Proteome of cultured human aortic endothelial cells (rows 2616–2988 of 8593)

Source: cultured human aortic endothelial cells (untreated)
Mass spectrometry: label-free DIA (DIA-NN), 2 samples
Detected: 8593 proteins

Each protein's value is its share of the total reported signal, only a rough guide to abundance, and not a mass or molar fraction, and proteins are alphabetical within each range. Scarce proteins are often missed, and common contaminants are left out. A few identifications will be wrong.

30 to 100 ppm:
Gene	Name
AAAS	Aladin
ABCF3	ATP-binding cassette sub-family F member 3
ABHD12	Lysophosphatidylserine lipase ABHD12
ACACA	Acetyl-CoA carboxylase 1
ACTR10	Actin-related protein 10
AGFG1	Arf-GAP domain and FG repeat-containing protein 1
ALDH1A2	Retinal dehydrogenase 2
ALDH1A3	Retinaldehyde dehydrogenase 3
APOL1	Apolipoprotein L1
ARAP1	Arf-GAP with Rho-GAP domain, ANK repeat and PH domain-containing protein 1
ARAP3	Arf-GAP with Rho-GAP domain, ANK repeat and PH domain-containing protein 3
ARL6IP4	ADP-ribosylation factor-like protein 6-interacting protein 4
ARMCX3	Armadillo repeat-containing X-linked protein 3
ASAH1	Acid ceramidase
ATG4B	Cysteine protease ATG4B
ATM	Serine-protein kinase ATM
ATP13A1	Endoplasmic reticulum transmembrane helix translocase
ATP6V0A1	V-type proton ATPase 116 kDa subunit a 1
ATP6V1D	V-type proton ATPase subunit D
ATXN2	Ataxin-2
ATXN3	Ataxin-3
B4GALT1	Beta-1,4-galactosyltransferase 1
BABAM2	BRISC and BRCA1-A complex member 2
BAZ1B	Tyrosine-protein kinase BAZ1B
BCAM	Basal cell adhesion molecule
BCAP29	B-cell receptor-associated protein 29
BCCIP	BRCA2 and CDKN1A-interacting protein
BCL10	B-cell lymphoma/leukemia 10
BCR	Breakpoint cluster region protein
BID	BH3-interacting domain death agonist
BLOC1S2	Biogenesis of lysosome-related organelles complex 1 subunit 2
BUD31	Protein BUD31 homolog
C8orf82	UPF0598 protein C8orf82
CACNA2D1	Voltage-dependent calcium channel subunit alpha-2/delta-1
CAMK2G	Calcium/calmodulin-dependent protein kinase type II subunit gamma
CBX5	Chromobox protein homolog 5
CD2AP	CD2-associated protein
CD2BP2	CD2 antigen cytoplasmic tail-binding protein 2
CDC123	Translation initiation factor eIF2 assembly protein
CDC42BPB	Serine/threonine-protein kinase MRCK beta
CDC42EP1	Cdc42 effector protein 1
CDC73	Parafibromin
CDH2	Cadherin-2
CDK9	Cyclin-dependent kinase 9
CEBPZ	CCAAT/enhancer-binding protein zeta
CHERP	Calcium homeostasis endoplasmic reticulum protein
CHID1	Chitinase domain-containing protein 1
CHLSN	Protein cholesin
CHP1	Calcineurin B homologous protein 1
CHTOP	Chromatin target of PRMT1 protein
CIAO1	Probable cytosolic iron-sulfur protein assembly protein CIAO1
CISD1	CDGSH iron-sulfur domain-containing protein 1
CLIP2	CAP-Gly domain-containing linker protein 2
CLPX	ATP-dependent clpX-like chaperone, mitochondrial
CLUH	Clustered mitochondria protein homolog
COL1A2	Collagen alpha-2(I) chain
COMMD1	COMM domain-containing protein 1
COMMD10	COMM domain-containing protein 10
COMMD8	COMM domain-containing protein 8
COMMD9	COMM domain-containing protein 9
COPS7B	COP9 signalosome complex subunit 7b
CPNE2	Copine-2
CST3	Cystatin-C
CSTF2T	Cleavage stimulation factor subunit 2 tau variant
CSTF3	Cleavage stimulation factor subunit 3
CTBP2	C-terminal-binding protein 2
CTIF	CBP80/20-dependent translation initiation factor
CTTNBP2NL	CTTNBP2 N-terminal-like protein
DAG1	Dystroglycan 1
DAPK3	Death-associated protein kinase 3
DARS2	Aspartate--tRNA ligase, mitochondrial
DBT	Lipoamide acyltransferase component of branched-chain alpha-keto acid dehydrogenase complex, mitochondrial
DDRGK1	DDRGK domain-containing protein 1
DDX47	Probable ATP-dependent RNA helicase DDX47
DDX56	Probable ATP-dependent RNA helicase DDX56
DERPC	Decreased expression in renal and prostate cancer protein
DHCR7	7-dehydrocholesterol reductase
DHRS4	Dehydrogenase/reductase SDR family member 4
DHX37	Probable ATP-dependent RNA helicase DHX37
DIAPH2	Protein diaphanous homolog 2
DIS3	Exosome complex exonuclease RRP44
DNAAF5	Dynein axonemal assembly factor 5
DNAH9	Dynein axonemal heavy chain 9
DNAJC19	Mitochondrial import inner membrane translocase subunit TIM14
DNAJC2	DnaJ homolog subfamily C member 2
DNM3	Dynamin-3
DOCK1	Dedicator of cytokinesis protein 1
DOCK4	Dedicator of cytokinesis protein 4
DOCK6	Dedicator of cytokinesis protein 6
DPY30	Protein dpy-30 homolog
DRG2	Developmentally-regulated GTP-binding protein 2
DUSP12	Dual specificity protein phosphatase 12
EMC3	ER membrane protein complex subunit 3
EMC6	ER membrane protein complex subunit 6
EML4	Echinoderm microtubule-associated protein-like 4
ENDOG	Endonuclease G, mitochondrial
ENOPH1	Enolase-phosphatase E1
EPHB4	Ephrin type-B receptor 4
EPN2	Epsin-2
EPS8	Epidermal growth factor receptor kinase substrate 8
ERAP2	Endoplasmic reticulum aminopeptidase 2
ETV6	Transcription factor ETV6
EXOC6B	Exocyst complex component 6B
EXOSC3	Exosome complex component RRP40
EXOSC4	Exosome complex component RRP41
EXOSC8	Exosome complex component RRP43
FAF1	FAS-associated factor 1
FAH	Fumarylacetoacetase
FAM50A	Protein FAM50A
FBLL1/FBL	RNA 2'-O-methyltransferase FBLL1
FGD5	FYVE, RhoGEF and PH domain-containing protein 5
FHIP2A	FHF complex subunit HOOK interacting protein 2A
FLT1	Vascular endothelial growth factor receptor 1
FMNL3	Formin-like protein 3
FNDC3A	Fibronectin type-III domain-containing protein 3A
FOXK1	Forkhead box protein K1
FTO	Alpha-ketoglutarate-dependent dioxygenase FTO
FUNDC2	FUN14 domain-containing protein 2
FYCO1	FYVE and coiled-coil domain-containing protein 1
GABARAPL2	Gamma-aminobutyric acid receptor-associated protein-like 2
GAK	Cyclin-G-associated kinase
GALNT7	N-acetylgalactosaminyltransferase 7
GEMIN5	Gem-associated protein 5
GGCX	Vitamin K-dependent gamma-carboxylase
GIPC1	PDZ domain-containing protein GIPC1
GJA1	Gap junction alpha-1 protein
GMPR	GMP reductase 1
GOLIM4	Golgi integral membrane protein 4
GOSR1	Golgi SNAP receptor complex member 1
GOSR2	Golgi SNAP receptor complex member 2
GRAMD1C	Protein Aster-C
GRB10	Growth factor receptor-bound protein 10
GRSF1	G-rich sequence factor 1
GSDME	Gasdermin-E
GSK3B	Glycogen synthase kinase-3 beta
GTF2F1	General transcription factor IIF subunit 1
GUF1	Translation factor GUF1, mitochondrial
H1-1	Histone H1.1
HDGFL3	Hepatoma-derived growth factor-related protein 3
HEG1	Protein HEG homolog 1
HGH1	Protein HGH1 homolog
HK2	Hexokinase-2
HLA-B	HLA class I histocompatibility antigen, B alpha chain
HLA-DPB1	HLA class II histocompatibility antigen, DP beta 1 chain
HMGCL	Hydroxymethylglutaryl-CoA lyase, mitochondrial
HOOK3	Protein Hook homolog 3
HSBP1	Heat shock factor-binding protein 1
HSPA13	Heat shock 70 kDa protein 13
HYAL2	Hyaluronidase-2
ICAM1	Intercellular adhesion molecule 1
IFT27	Intraflagellar transport protein 27 homolog
IMP4	U3 small nucleolar ribonucleoprotein protein IMP4
ITPR2	Inositol 1,4,5-trisphosphate-gated calcium channel ITPR2
ITPRID2	Protein ITPRID2
IWS1	Protein IWS1 homolog
KDM3B	Lysine-specific demethylase 3B
KGD4	Alpha-ketoglutarate dehydrogenase component 4
KIF13A	Kinesin-like protein KIF13A
KIF13B	Kinesin-like protein KIF13B
KIFBP	KIF-binding protein
KRR1	KRR1 small subunit processome component homolog
LAMA5	Laminin subunit alpha-5
LARP4	La-related protein 4
LCMT1	Leucine carboxyl methyltransferase 1
LIN7C	Protein lin-7 homolog C
LMAN2L	VIP36-like protein
LRRFIP1	Leucine-rich repeat flightless-interacting protein 1
LSM2	U6 snRNA-associated Sm-like protein LSm2
LUC7L	Putative RNA-binding protein Luc7-like 1
LYN	Tyrosine-protein kinase Lyn
MANSC1	MANSC domain-containing protein 1
MAP1LC3B2/MAP1LC3B	Microtubule-associated protein 1 light chain 3 beta 2
MAP2	Microtubule-associated protein 2
MARVELD1	MARVEL domain-containing protein 1
ME1	NADP-dependent malic enzyme
METTL26	Methyltransferase-like 26
MFN2	Mitofusin-2
MGLL	Monoglyceride lipase
MICAL1	[F-actin]-monooxygenase MICAL1
MPG	DNA-3-methyladenine glycosylase
MPI	Mannose-6-phosphate isomerase
MRE11	Double-strand break repair protein MRE11
MRPL24	Large ribosomal subunit protein uL24m
MRPL28	Large ribosomal subunit protein bL28m
MRPL53	Large ribosomal subunit protein mL53
MRPL54	Large ribosomal subunit protein mL54
MRPL55	Large ribosomal subunit protein mL55
MRPL9	Large ribosomal subunit protein bL9m
MRPS15	Small ribosomal subunit protein uS15m
MRPS17	Small ribosomal subunit protein uS17m
MRPS18B	Small ribosomal subunit protein mS40
MRPS23	Small ribosomal subunit protein mS23
MRPS27	Small ribosomal subunit protein mS27
MRPS28	Small ribosomal subunit protein bS1m
MRPS33	Small ribosomal subunit protein mS33
MRRF	Ribosome-recycling factor, mitochondrial
MSRB3	Methionine-R-sulfoxide reductase B3
MTOR	Serine/threonine-protein kinase mTOR
MYO1B	Unconventional myosin-Ib
NCAPG	Condensin complex subunit 3
NCAPH	Condensin complex subunit 2
NDUFA11	NADH dehydrogenase [ubiquinone] 1 alpha subcomplex subunit 11
NDUFB7	NADH dehydrogenase [ubiquinone] 1 beta subcomplex subunit 7
NDUFS6	NADH dehydrogenase [ubiquinone] iron-sulfur protein 6, mitochondrial
NEK7	Serine/threonine-protein kinase Nek7
NHERF1	Na(+)/H(+) exchange regulatory cofactor NHE-RF1
NHSL2	NHS-like protein 2
NIT1	Deaminated glutathione amidase
NOL6	Nucleolar protein 6
NOP10	H/ACA ribonucleoprotein complex subunit 3
NPEPL1	Probable aminopeptidase NPEPL1
NRBP1	Nuclear receptor-binding protein
NRCAM	Neuronal cell adhesion molecule
NRP2	Neuropilin-2
NUDCD2	NudC domain-containing protein 2
NUDT16	U8 snoRNA-decapping enzyme
NUDT4B/NUDT11/NUDT4	Diphosphoinositol polyphosphate phosphohydrolase NUDT4B
NUP35	Nucleoporin NUP35
NUP58	Nucleoporin p58/p45
NXF1	Nuclear RNA export factor 1
NXN	Nucleoredoxin
OGA	Protein O-GlcNAcase
OPA1	Dynamin-like GTPase OPA1, mitochondrial
OSBPL8	Oxysterol-binding protein-related protein 8
OSBPL9	Oxysterol-binding protein-related protein 9
PACC1	Proton-activated chloride channel
PALM	Paralemmin-1
PAPOLA	Poly(A) polymerase alpha
PCID2	PCI domain-containing protein 2
PDCD10	Programmed cell death protein 10
PDPR	Pyruvate dehydrogenase phosphatase regulatory subunit, mitochondrial
PHF2	Lysine-specific demethylase PHF2
PHIP	PH-interacting protein
PIGS	GPI-anchor transamidase component PIGS
PIGT	GPI-anchor transamidase component PIGT
PLA2G15	Lysosomal phospholipase A and acyltransferase
PLD1	Phospholipase D1
POFUT2	GDP-fucose protein O-fucosyltransferase 2
POGLUT3	Protein O-glucosyltransferase 3
POLDIP2	Polymerase delta-interacting protein 2
POLDIP3	Polymerase delta-interacting protein 3
POLR1C	DNA-directed RNA polymerases I and III subunit RPAC1
POLR1D	DNA-directed RNA polymerases I and III subunit RPAC2
POLR2C	DNA-directed RNA polymerase II subunit RPB3
POLR2L	DNA-directed RNA polymerases I, II, and III subunit RPABC5
PPP1R13L	RelA-associated inhibitor
PPP2R5E	Serine/threonine-protein phosphatase 2A 56 kDa regulatory subunit epsilon isoform
PRKRA	Interferon-inducible double-stranded RNA-dependent protein kinase activator A
PRRC2C	Protein PRRC2C
PSME3IP1	PSME3-interacting protein
PSMG2	Proteasome assembly chaperone 2
PTCD3	Small ribosomal subunit protein mS39
PTPN23	Tyrosine-protein phosphatase non-receptor type 23
PUM1	Pumilio homolog 1
PURA	Transcriptional activator protein Pur-alpha
PURB	Transcriptional regulator protein Pur-beta
PUS7	Pseudouridylate synthase 7 homolog
PWP1	Periodic tryptophan protein 1 homolog
PWP2	Periodic tryptophan protein 2 homolog
RAB28	Ras-related protein Rab-28
RABL3	Rab-like protein 3
RAD50	DNA repair protein RAD50
RALGAPB	Ral GTPase-activating protein subunit beta
RAPH1	Ras-associated and pleckstrin homology domains-containing protein 1
RBFOX2	RNA binding protein fox-1 homolog 2
RBM10	RNA-binding protein 10
RBM22	Pre-mRNA-splicing factor RBM22
RCL1	RNA 3'-terminal phosphate cyclase-like protein
RETREG3	Reticulophagy regulator 3
RETSAT	All-trans-retinol 13,14-reductase
RNF126	E3 ubiquitin-protein ligase RNF126
RNF168	E3 ubiquitin-protein ligase RNF168
RNF20	E3 ubiquitin-protein ligase BRE1A
RNF213	E3 ubiquitin-protein ligase RNF213
RNMT	mRNA cap guanine-N(7) methyltransferase
ROCK2	Rho-associated protein kinase 2
RPL7L1	Ribosomal protein uL30-like
RPS6KA3	Ribosomal protein S6 kinase alpha-3
RRM2B	Ribonucleoside-diphosphate reductase subunit M2 B
RRP15	RRP15-like protein
SAMHD1	Deoxynucleoside triphosphate triphosphohydrolase SAMHD1
SAP30BP	SAP30-binding protein
SCAF11	Protein SCAF11
SCAMP2	Secretory carrier-associated membrane protein 2
SCYL1	N-terminal kinase-like protein
SDAD1	Protein SDA1 homolog
SDF2L1	Stromal cell-derived factor 2-like protein 1
SEC14L2	SEC14-like protein 2
SELENBP1	Methanethiol oxidase
SELP	P-selectin
SETD3	Actin-histidine N-methyltransferase
SH3BGRL2	SH3 domain-binding glutamic acid-rich-like protein 2
SHC1	SHC-transforming protein 1
SHOC2	Leucine-rich repeat protein SHOC-2
SIN3A	Paired amphipathic helix protein Sin3a
SLC12A9	Solute carrier family 12 member 9
SLC25A10	Mitochondrial dicarboxylate carrier
SLC25A13	Electrogenic aspartate/glutamate antiporter SLC25A13, mitochondrial
SLC44A1	Choline transporter-like protein 1
SMAGP	Small cell adhesion glycoprotein
SMAP1	Stromal membrane-associated protein 1
SNAP29	Synaptosomal-associated protein 29
SNAPIN	SNARE-associated protein Snapin
SNX27	Sorting nexin-27
SNX5	Sorting nexin-5
SORBS2	Sorbin and SH3 domain-containing protein 2
SPAG9	C-Jun-amino-terminal kinase-interacting protein 4
SPHK1	Sphingosine kinase 1
STAT5A/STAT5B	Signal transducer and activator of transcription 5A
STX4	Syntaxin-4
STX8	Syntaxin-8
SYAP1	Synapse-associated protein 1
SYNJ2	Synaptojanin-2
TACC1	Transforming acidic coiled-coil-containing protein 1
TAMM41	Phosphatidate cytidylyltransferase, mitochondrial
TBC1D22A	TBC1 domain family member 22A
TBC1D4	TBC1 domain family member 4
TBL2	Transducin beta-like protein 2
TBL3	Transducin beta-like protein 3
TCOF1	Treacle protein
TEX264	Testis-expressed protein 264
THOC1	THO complex subunit 1
THOC2	THO complex subunit 2
THSD4	Thrombospondin type-1 domain-containing protein 4
TIMM44	Mitochondrial import inner membrane translocase subunit TIM44
TIMM9	Mitochondrial import inner membrane translocase subunit Tim9
TMEM126A	Transmembrane protein 126A
TMEM256	Transmembrane protein 256
TMEM35A	Novel acetylcholine receptor chaperone
TNFRSF10B	Tumor necrosis factor receptor superfamily member 10B
TOM1	Target of Myb1 membrane trafficking protein
TP53RK	EKC/KEOPS complex subunit TP53RK
TPMT	Thiopurine S-methyltransferase
TPRKB	EKC/KEOPS complex subunit TPRKB
TRA2A	Transformer-2 protein homolog alpha
TRAK1	Trafficking kinesin-binding protein 1
TRAPPC1	Trafficking protein particle complex subunit 1
TRIP12	E3 ubiquitin-protein ligase TRIP12
TSC22D4	TSC22 domain family protein 4
TSR1	Pre-rRNA-processing protein TSR1 homolog
TSSC4	U5 small nuclear ribonucleoprotein TSSC4
TTC38	Tetratricopeptide repeat protein 38
UBE2L6	Ubiquitin/ISG15-conjugating enzyme E2 L6
UBE3C	Ubiquitin-protein ligase E3C
UBR5	E3 ubiquitin-protein ligase UBR5
UBXN4	UBX domain-containing protein 4
UHRF1	E3 ubiquitin-protein ligase UHRF1
USP8	Ubiquitin carboxyl-terminal hydrolase 8
UTP20	Small subunit processome component 20 homolog
VMP1	Vacuole membrane protein 1
VPS26C	Vacuolar protein sorting-associated protein 26C
VPS28	Vacuolar protein sorting-associated protein 28 homolog
VPS37A	Vacuolar protein sorting-associated protein 37A
VWA5A	von Willebrand factor A domain-containing protein 5A
WASH6P	WAS protein family homolog 6
WASL	Actin nucleation-promoting factor WASL
WBP2	WW domain-binding protein 2
WDFY1	WD repeat and FYVE domain-containing protein 1
WDR12	Ribosome biogenesis protein WDR12
WDR36	WD repeat-containing protein 36
WDR43	WD repeat-containing protein 43
WDR5	WD repeat-containing protein 5
WFS1	Wolframin
WLS	Protein wntless homolog
XPO5	Exportin-5
YAP1	Transcriptional coactivator YAP1
YIF1B	Protein YIF1B
YIPF5	Protein YIPF5
YLPM1	YLP motif-containing protein 1
YME1L1	ATP-dependent zinc metalloprotease YME1L1
ZC3HAV1L	Zinc finger CCCH-type antiviral protein 1-like
ZNF318	Zinc finger protein 318
ZNF428	Zinc finger protein 428